## Klebsiella pneumoniae tdcD, Propionate kinase

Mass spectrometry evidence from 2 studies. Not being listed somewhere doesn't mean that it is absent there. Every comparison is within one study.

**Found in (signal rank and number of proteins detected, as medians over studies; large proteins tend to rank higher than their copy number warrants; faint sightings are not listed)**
• cultured cells | rank 1000 of 2100 (2 studies, 1000 to 1100)

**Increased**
• PaDBS1R1 (5.8 µmol/L) vs untreated, in sensitive strain — PaDBS1R1-sensitive Klebsiella pneumoniae grown in LB medium — 4x (n=3)

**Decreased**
• resistant vs sensitive strain, both grown with 5.8 µmol/L PaDBS1R1 — PaDBS1R1-resistant Klebsiella pneumoniae grown in LB medium vs PaDBS1R1-sensitive Klebsiella pneumoniae grown in LB medium — 3.8x (n=3)